## PA14_33780 Putative transmembrane sensor in Pseudomonas aeruginosa

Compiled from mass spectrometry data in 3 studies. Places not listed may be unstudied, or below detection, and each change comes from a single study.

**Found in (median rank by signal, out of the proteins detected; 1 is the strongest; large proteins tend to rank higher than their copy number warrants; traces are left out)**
  cultured cells; no. 1400 of 2500 (2 studies, 1300 to 1500)

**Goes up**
  transition to carbon starvation (immediately after switch) vs 48 h nitrogen starvation — Pseudomonas aeruginosa UCBPP-PA14 cells in MOPS minimal medium — 2.5x (n=4)

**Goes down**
  10 µM calprotectin vs untreated — Pseudomonas aeruginosa PA14 cells grown in metal-replete chemically defined medium — 3x (n=5)